## Androsterone sulfate

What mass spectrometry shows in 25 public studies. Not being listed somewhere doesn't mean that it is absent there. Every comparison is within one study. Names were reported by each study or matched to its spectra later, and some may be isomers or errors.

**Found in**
* blood plasma (Homo sapiens); 12 studies
* blood serum (Homo sapiens); 7 studies
* urine (Homo sapiens); 3 studies
* feces (Homo sapiens); 2 studies
* scalp (Homo sapiens); 1 study
* blood serum (Homo sapiens with Plasmodium falciparum); 1 study
* cerebrospinal fluid (Homo sapiens); 1 study
* saliva (Homo sapiens); 1 study
* red blood cells (Homo sapiens); 1 study
* kidney (Rattus norvegicus); 1 study
* feces (microbial community with Homo sapiens); 1 study

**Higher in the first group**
* blood plasma of adult patients hospitalized with suspected infection and control participants | melioidosis vs culture-negative suspected infection | 1.8× (n=22)